# HNRNPDL (Heteroous nuclear ribonucleoprotein D like), Equus caballus

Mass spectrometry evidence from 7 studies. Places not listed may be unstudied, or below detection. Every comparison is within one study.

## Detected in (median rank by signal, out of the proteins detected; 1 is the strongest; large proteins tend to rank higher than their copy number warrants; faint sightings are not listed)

dental pulp [no. 150 of 880 (1 study)]
superficial digital flexor tendon [no. 380 of 4600 (1 study)]
common digital extensor tendon [no. 380 of 3800 (1 study)]
deep digital flexor tendon [no. 460 of 3900 (1 study)]
endometrium [no. 420 of 2000 (1 study)]
left atrium [no. 560 of 2800 (2 studies, 400 to 730)]
right atrium [no. 720 of 3000 (1 study)]
left ventricle [no. 710 of 2700 (1 study)]
yolk sac fluid [no. 450 of 660 (1 study)]
articular cartilage [no. 1000 of 3000 (1 study)]